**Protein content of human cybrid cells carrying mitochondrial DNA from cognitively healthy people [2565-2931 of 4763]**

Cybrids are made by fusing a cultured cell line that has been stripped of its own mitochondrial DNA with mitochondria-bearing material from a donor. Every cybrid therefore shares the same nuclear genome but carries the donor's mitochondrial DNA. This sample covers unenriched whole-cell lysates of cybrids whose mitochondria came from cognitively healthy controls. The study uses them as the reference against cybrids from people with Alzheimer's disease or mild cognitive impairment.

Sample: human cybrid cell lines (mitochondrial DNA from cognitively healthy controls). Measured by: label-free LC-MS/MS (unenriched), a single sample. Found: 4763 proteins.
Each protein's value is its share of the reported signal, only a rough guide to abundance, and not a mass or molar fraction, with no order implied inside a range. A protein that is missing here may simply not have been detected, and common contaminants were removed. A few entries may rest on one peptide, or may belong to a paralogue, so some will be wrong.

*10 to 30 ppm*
  AAMP Angio associated migratory cell protein
  ABLIM1 Actin binding LIM protein 1
  ABRAXAS2 BRISC complex subunit Abraxas 2
  ACSL3 Fatty acid CoA ligase Acsl3
  ADD3 Gamma-adducin
  AFAP1 Actin filament-associated protein 1
  AGO1 Argonaute RISC component 1
  AP1S1 Adaptor related protein complex 1 subunit sigma 1
  ARHGAP17 Rho GTPase-activating protein 17
  BAZ1A Bromodomain adjacent to zinc finger domain protein 1A
  BCL9 B-cell CLL/lymphoma 9 protein
  BIRC6 Dual E2 ubiquitin-conjugating enzyme/E3 ubiquitin-protein ligase BIRC6
  BOD1 Biorientation of chromosomes in cell division protein 1
  BRCC3 Lys-63-specific deubiquitinase BRCC36
  BRMS1L Breast cancer metastasis-suppressor 1-like protein
  BUD31 Protein BUD31 homolog
  C17orf75 Chromosome 17 open reading frame 75
  C1orf198 Uncharacterized protein C1orf198
  CARS1 Cysteine--tRNA ligase, cytoplasmic
  CASP6 Caspase-6
  CCDC43 Coiled-coil domain-containing protein 43
  CD47 Leukocyte surface antigen CD47
  CD81 CD81 molecule
  CD9 Tetraspanin
  CDC40 Pre-mRNA-processing factor 17
  CDK7 Cyclin-dependent kinase 7
  CHCHD1 Small ribosomal subunit protein mS37
  CHD3 DNA helicase
  CHD8 Chromodomain-helicase-DNA-binding protein 8
  CIZ1 CDKN1A interacting zinc finger protein 1
  CMAS N-acylneuraminate cytidylyltransferase
  CNOT2 CCR4-NOT transcription complex subunit 2
  CNOT3 CCR4-NOT transcription complex subunit 3
  CPPED1 Serine/threonine-protein phosphatase CPPED1
  CSNK1G1 non-specific serine/threonine protein kinase
  CUL3 Cullin-3
  DCAF13 DDB1- and CUL4-associated factor 13
  DCTN6 Dynactin subunit 6
  DDX24 ATP-dependent RNA helicase DDX24
  DHX36 ATP-dependent DNA/RNA helicase DHX36
  DNAJC2 DnaJ homolog subfamily C member 2
  DR1 Protein Dr1
  E2F4 Transcription factor E2F4
  EEF1E1 Eukaryotic translation elongation factor 1 epsilon-1
  EHD3 EH domain-containing protein 3
  EIF1AD Probable RNA-binding protein EIF1AD
  EIF2AK2 Interferon-induced, double-stranded RNA-activated protein kinase
  EIF4G3 Eukaryotic translation initiation factor 4 gamma 3
  EXOC2 Exocyst complex component 2
  EXOC5 Exocyst complex component 5
  EXOSC2 Ribosomal RNA-processing protein 4
  FOXRED1 FAD dependent oxidoreductase domain containing 1
  GAMT Guanidinoacetate N-methyltransferase
  GATA2 GATA binding protein 2
  GSPT2 Eukaryotic peptide chain release factor GTP-binding subunit ERF3B
  GTF3C2 General transcription factor 3C polypeptide 2
  HCCS Holocytochrome c-type synthase
  HIBCH 3-hydroxyisobutyryl-CoA hydrolase, mitochondrial
  HMGN4 High mobility group nucleosome-binding domain-containing protein 4
  HSF1 Heat shock factor protein 1
  HSPA14 Heat shock 70 kDa protein 14
  IKBKG Inhibitor of nuclear factor kappa B kinase regulatory subunit gamma
  INTS3 Integrator complex subunit 3
  KCMF1 E3 ubiquitin-protein ligase KCMF1
  KIF11 Kinesin-like protein KIF11
  KIFC1 Kinesin-like protein KIFC1
  MAX Protein max
  MCCC1 Methylcrotonoyl-CoA carboxylase subunit alpha, mitochondrial
  MEX3A RNA-binding protein MEX3A
  MGST3 Microsomal glutathione S-transferase 3
  MLF2 Myeloid leukemia factor 2
  MPG DNA-3-methyladenine glycosylase
  MPHOSPH6 M-phase phosphoprotein 6
  MPLKIP M-phase-specific PLK1-interacting protein
  MRPL33 Large ribosomal subunit protein bL33m
  MRPL42 Mitochondrial ribosomal protein L42
  MRPS18B Small ribosomal subunit protein mS40
  MTFR1L Mitochondrial fission regulator 1-like
  NAB2 NGFI-A-binding protein 2
  NCAPG2 Condensin-2 complex subunit G2
  NCOR1 Nuclear receptor corepressor 1
  NDRG3 NDRG family member 3
  NDUFA8 NADH dehydrogenase [ubiquinone] 1 alpha subcomplex subunit 8
  NIT2 Omega-amidase NIT2
  NKAP NF-kappa-B-activating protein
  NME7 Nucleoside diphosphate kinase homolog 7
  NOP53 Ribosome biogenesis protein NOP53
  NSDHL Sterol-4-alpha-carboxylate 3-dehydrogenase, decarboxylating
  NUDT19 Acyl-coenzyme A diphosphatase NUDT19
  NUP37 Nucleoporin Nup37
  NUP43 Nucleoporin Nup43
  OASL 2'-5'-oligoadenylate synthase-like protein
  PALS2 Protein PALS2
  PCSK1N ProSAAS
  PDE12 2',5'-phosphodiesterase 12
  PDE4B 3',5'-cyclic-AMP phosphodiesterase 4B
  PHF23 PHD finger protein 23
  PMM2 Phosphomannomutase 2
  PNMA2 Paraneoplastic antigen Ma2
  PNO1 RNA-binding protein PNO1
  POLR1D DNA-directed RNA polymerases I and III subunit RPAC2
  POLR1E DNA-directed RNA polymerase I subunit RPA49
  POLR2I DNA-directed RNA polymerase II subunit RPB9
  POU2F1 POU domain, class 2, transcription factor 1
  PPIL4 Peptidyl-prolyl cis-trans isomerase-like 4
  PPIP5K2 Inositol hexakisphosphate and diphosphoinositol-pentakisphosphate kinase
  PPP1R13L RelA-associated inhibitor
  PPP1R2 Protein phosphatase inhibitor 2
  PPP2R5C Serine/threonine-protein phosphatase 2A 56 kDa regulatory subunit
  PPP4C Serine/threonine-protein phosphatase 4 catalytic subunit
  PRR36 Proline-rich protein 36
  QNG1 Queuosine 5'-phosphate N-glycosylase/hydrolase
  RACGAP1 Rac GTPase-activating protein 1
  RASA4B Ras GTPase-activating protein 4B
  RBPJ Recombining binding protein suppressor of hairless
  RFC1 Replication factor C subunit 1
  RIF1 Telomere-associated protein RIF1
  RIOK1 Serine/threonine-protein kinase RIO1
  RNF227 Ring finger protein 227
  ROCK2 Rho-associated protein kinase 2
  RPS6KA3 Ribosomal protein S6 kinase alpha-3
  SCAF11 Protein SCAF11
  SCYL1 N-terminal kinase-like protein
  SEC13 Protein SEC13 homolog
  SEC24B Protein transport protein Sec24B
  SLC27A1 Long-chain fatty acid transport protein 1
  SLC39A14 Metal cation symporter ZIP14
  SLC7A1 High affinity cationic amino acid transporter 1
  SMC6 Structural maintenance of chromosomes protein 6
  SNX12 Sorting nexin 12
  SPTLC2 Serine palmitoyltransferase 2
  SURF1 Surfeit locus protein 1
  TBX2 T-box transcription factor TBX2
  TM9SF4 Transmembrane 9 superfamily member 4
  TRRAP Transformation/transcription domain associated protein
  TSC22D1 TSC22 domain family protein 1
  UBE4B Ubiquitin conjugation factor E4 B
  UCK2 Uridine-cytidine kinase 2
  UROD Uroporphyrinogen decarboxylase
  USP19 Ubiquitin specific peptidase 19
  VANGL2 Vang-like protein
  VRK1 VRK serine/threonine kinase 1
  WAPL Wings apart-like protein homolog
  WASHC4 WASH complex subunit 4
  WDR46 WD repeat-containing protein 46
  YME1L1 ATP-dependent zinc metalloprotease YME1L1
  ZC3H8 Zinc finger CCCH domain-containing protein 8
  ZCCHC8 Zinc finger CCHC domain-containing protein 8
  ZKSCAN1 Zinc finger protein with KRAB and SCAN domains 1
  ZNF638 Zinc finger protein 638

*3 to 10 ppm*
  A0A994J4D9 Exosome complex component RRP41
  AARS2 Alanine--tRNA ligase, mitochondrial
  ABCB7 ATP binding cassette subfamily B member 7
  ABI1 Abl interactor 1
  ACO1 Cytoplasmic aconitate hydratase
  ADISSP Adipose-secreted signaling protein
  AKAP8L A-kinase anchor protein 8-like
  ALDH4A1 Delta-1-pyrroline-5-carboxylate dehydrogenase, mitochondrial
  ALG13 UDP-N-acetylglucosamine transferase subunit ALG13
  ALS2CL ALS2 C-terminal-like protein
  AMPD2 AMP deaminase 2
  ANAPC1 Anaphase-promoting complex subunit 1
  APP Amyloid-beta precursor protein
  ARVCF Splicing regulator ARVCF
  ASCC1 Activating signal cointegrator 1 complex subunit 1
  ATAD1 Outer mitochondrial transmembrane helix translocase
  ATP5MK ATP synthase F(0) complex subunit k, mitochondrial
  ATXN2 Ataxin-2
  AUP1 Lipid droplet-regulating VLDL assembly factor AUP1
  BAD Bcl2-associated agonist of cell death
  BIRC5 Baculoviral IAP repeat containing 5
  BORCS7-ASMT BLOC-1-related complex subunit 7
  BSDC1 BSD domain-containing protein 1
  BUD13 BUD13 homolog
  CAB39 Calcium-binding protein 39
  CAMSAP2 Calmodulin-regulated spectrin-associated protein 2
  CCDC50 Coiled-coil domain-containing protein 50
  CCDC90B Coiled-coil domain-containing protein 90B, mitochondrial
  CCNT1 Cyclin-T1
  CCS Copper chaperone for superoxide dismutase
  CDCA3 Cell division cycle-associated protein 3
  CDH11 Cadherin-11
  CDKN1C Cyclin-dependent kinase inhibitor 1C
  CEP41 Centrosomal protein 41
  CHURC1-FNTB Protein farnesyltransferase subunit beta
  CIP2A Protein CIP2A
  CKAP2 Cytoskeleton-associated protein 2
  CLCC1 Chloride channel CLIC-like protein 1
  CNRIP1 CB1 cannabinoid receptor-interacting protein 1
  COA1 Cytochrome c oxidase assembly factor 1 homolog
  CPLX2 Complexin-2
  CYREN Cell cycle regulator of non-homologous end joining
  DAP3 Small ribosomal subunit protein mS29
  DCAF1 DDB1- and CUL4-associated factor 1
  DCAF7 DDB1- and CUL4-associated factor 7
  DDX59 Probable ATP-dependent RNA helicase DDX59
  DHFR Dihydrofolate reductase
  DIMT1 rRNA adenine N(6)-methyltransferase
  DLG1 Discs large MAGUK scaffold protein 1
  DLGAP4 Disks large-associated protein 4
  DST Dystonin
  DUSP12 Dual specificity protein phosphatase 12
  DYNLT1 Dynein light chain Tctex-type 1
  EFS Embryonal Fyn-associated substrate
  EIF4E Eukaryotic translation initiation factor 4E
  EXOC1 Exocyst complex component 1
  EZH2 Histone-lysine N-methyltransferase EZH2
  FADS2 Acyl-CoA 6-desaturase
  FAM168A Protein FAM168A
  FAM91A1 Protein FAM91A1
  FIS1 Mitochondrial fission 1 protein
  FKBP7 Peptidyl-prolyl cis-trans isomerase FKBP7
  FLAD1 FAD synthase
  FRG1 Protein FRG1
  GABARAP Gamma-aminobutyric acid receptor-associated protein
  GGA3 ADP-ribosylation factor-binding protein GGA3
  GLYR1 Cytokine-like nuclear factor N-PAC
  GNE Bifunctional UDP-N-acetylglucosamine 2-epimerase/N-acetylmannosamine kinase
  GON7 EKC/KEOPS complex subunit GON7
  GPATCH11 G patch domain-containing protein 11
  HAND2 Heart- and neural crest derivatives-expressed protein 2
  HEATR6 HEAT repeat-containing protein 6
  HGH1 Protein HGH1 homolog
  HIRIP3 HIRA-interacting protein 3
  HMGN3 High mobility group nucleosome-binding domain-containing protein 3
  HOOK3 Hook microtubule tethering protein 3
  HPF1 Histone PARylation factor 1
  IFT22 Intraflagellar transport protein 22 homolog
  INPPL1 Phosphatidylinositol 3,4,5-trisphosphate 5-phosphatase 2
  INTS1 Integrator complex subunit 1
  INTS11 Integrator complex subunit 11
  INTS14 Integrator complex subunit 14
  INTS5 Integrator complex subunit 5
  ISOC2 Isochorismatase domain-containing protein 2
  ITGAV Integrin alpha-V
  KAT7 Histone acetyltransferase KAT7
  KDELR1 KDEL endoplasmic reticulum protein retention receptor 1
  KDSR 3-ketodihydrosphingosine reductase
  KIF14 Kinesin-like protein KIF14
  KNSTRN Small kinetochore-associated protein
  KPNA6 Importin subunit alpha-7
  LAMB1 Laminin subunit beta-1
  LIMS3 LIM and senescent cell antigen-like-containing domain protein
  LNPK Endoplasmic reticulum junction formation protein lunapark
  LRPAP1 Alpha-2-macroglobulin receptor-associated protein
  LSM1 U6 snRNA-associated Sm-like protein LSm1
  MAP2K6 Dual specificity mitogen-activated protein kinase kinase 6
  MARCHF5 E3 ubiquitin-protein ligase MARCHF5
  MARK2 Serine/threonine-protein kinase MARK2
  MED10 Mediator of RNA polymerase II transcription subunit 10
  MED28 Mediator of RNA polymerase II transcription subunit 28
  MED30 Mediator of RNA polymerase II transcription subunit 30
  MFF Mitochondrial fission factor
  MLH1 DNA mismatch repair protein Mlh1
  MOV10L1 RNA helicase Mov10l1
  MRPL39 Large ribosomal subunit protein mL39
  MRPL43 Large ribosomal subunit protein mL43
  MRPS14 Small ribosomal subunit protein uS14m
  MRPS16 Small ribosomal subunit protein bS16m
  MTARC1 Mitochondrial amidoxime reducing component 1
  MVD Diphosphomevalonate decarboxylase
  MYO1C Unconventional myosin-Ic
  NECTIN1 Nectin-1
  NFYA Nuclear transcription factor Y subunit alpha
  NME3 Nucleoside diphosphate kinase 3
  NOL11 Nucleolar protein 11
  NQO1 NAD(P)H dehydrogenase, quinone 1, isoform CRA_a
  NRBP1 Nuclear receptor binding protein 1
  NUP188 Nucleoporin NUP188
  NUP54 Nucleoporin 54
  OGA Protein O-GlcNAcase
  OSBP Oxysterol-binding protein 1
  PAK1 Serine/threonine-protein kinase PAK 1
  PANK4 4'-phosphopantetheine phosphatase
  PAXX Protein PAXX
  PCGF2 Polycomb group RING finger protein 2
  PEX3 Peroxisomal biogenesis factor 3
  PHACTR4 Phosphatase and actin regulator 4
  PIP4P2 Type 2 phosphatidylinositol 4,5-bisphosphate 4-phosphatase
  PKN1 Serine/threonine-protein kinase N1
  PLEKHO1 Pleckstrin homology domain-containing family O member 1
  PLXNB2 Plexin-B2
  PNKP Bifunctional polynucleotide phosphatase/kinase
  POLD3 DNA polymerase delta subunit 3
  POLDIP2 Polymerase delta-interacting protein 2
  POLDIP3 DNA polymerase delta interacting protein 3
  POLE3 DNA polymerase epsilon subunit 3
  POLR2M DNA-directed RNA polymerase II subunit GRINL1A, isoforms 4/5
  POM121 Nuclear envelope pore membrane protein POM 121
  PPIL3 Peptidyl-prolyl cis-trans isomerase
  PPP1R11 E3 ubiquitin-protein ligase PPP1R11
  PSME4 Proteasome activator complex subunit 4
  PURB Transcriptional regulator protein Pur-beta
  QTRT1 Queuine tRNA-ribosyltransferase catalytic subunit 1
  RABGGTA Geranylgeranyl transferase type-2 subunit alpha
  RAP1A Ras-related protein Rap-1A
  RAPH1 Ras association (RalGDS/AF-6) and pleckstrin homology domains 1
  RBM15 RNA-binding protein 15
  RBMS2 RNA-binding motif, single-stranded-interacting protein 2
  RCL1 RNA 3'-terminal phosphate cyclase-like protein
  RET Proto-oncogene tyrosine-protein kinase receptor Ret
  RILPL1 RILP-like protein 1
  RNASET2 Ribonuclease T2
  RNF25 E3 ubiquitin-protein ligase RNF25
  RNF31 E3 ubiquitin-protein ligase RNF31
  RP9 Retinitis pigmentosa 9 protein
  RRM2B Ribonucleotide reductase regulatory TP53 inducible subunit M2B
  SAMD1 Sterile alpha motif domain-containing protein 1
  SCLY Selenocysteine lyase
  SCRN3 Secernin-3
  SCYL2 SCY1 like pseudokinase 2
  SENP3 Sentrin-specific protease 3
  SETD7 Histone-lysine N-methyltransferase SETD7
  SGF29 SAGA-associated factor 29
  SGPL1 Sphingosine-1-phosphate lyase 1
  SLC16A1 Monocarboxylate transporter 1
  SLC25A22 Mitochondrial glutamate carrier 1
  SLC25A24 Mitochondrial adenyl nucleotide antiporter SLC25A24
  SLC30A9 Proton-coupled zinc antiporter SLC30A9, mitochondrial
  SLX9 Ribosome biogenesis protein SLX9 homolog
  SMPD4 Sphingomyelin phosphodiesterase 4
  SNAP29 Synaptosomal-associated protein 29
  SNX17 Sorting nexin-17
  SNX27 Sorting nexin-27
  SPAST Spastin
  SRGAP2 SLIT-ROBO Rho GTPase-activating protein 2
  STAMBP STAM binding protein
  STIM1 STIM1L
  SUPT7L STAGA complex 65 subunit gamma
  SURF4 Surfeit locus protein 4
  SYT1 Synaptotagmin-1
  TARS2 Threonine--tRNA ligase, mitochondrial
  TBC1D5 TBC1 domain family member 5
  TEX261 Protein TEX261
  THOC3 THO complex subunit 3
  THOC5 THO complex subunit 5
  TIAL1 Nucleolysin TIAR
  TK1 Thymidine kinase
  TLE4 Transducin-like enhancer protein 4
  TMEM119 Transmembrane protein 119
  TMX3 Protein disulfide-isomerase TMX3
  TNRC18 Trinucleotide repeat containing 18
  TP53I3 Quinone oxidoreductase PIG3
  TRABD TraB domain containing
  TRIP13 Pachytene checkpoint protein 2 homolog
  TUBB4A Tubulin beta-4A chain
  TUBB6 Tubulin beta-6 chain
  U3KQK5 Uncharacterized protein
  UBAP2 Ubiquitin-associated protein 2
  UBE4A Ubiquitin conjugation factor E4 A
  UFSP2 Ufm1-specific protease 2
  UNK RING finger protein unkempt homolog
  USP47 Ubiquitin carboxyl-terminal hydrolase 47
  UTP11 Probable U3 small nucleolar RNA-associated protein 11
  VAMP3 Vesicle-associated membrane protein 3
  VASP Vasodilator-stimulated phosphoprotein
  VAV2 Guanine nucleotide exchange factor VAV2
  VEZF1 Vascular endothelial zinc finger 1
  VPS13C Intermembrane lipid transfer protein VPS13C
  VPS51 Vacuolar protein sorting-associated protein 51 homolog
  WBP4 WW domain-binding protein 4
  WDR26 WD repeat domain 26
  WDR45B WD repeat domain phosphoinositide-interacting protein 3
  YTHDF2 YTH domain-containing family protein 2
  ZBTB12 Zinc finger and BTB domain-containing protein 12
  ZC3H11A Zinc finger CCCH domain-containing protein 11A
  ZNF22 Zinc finger protein 22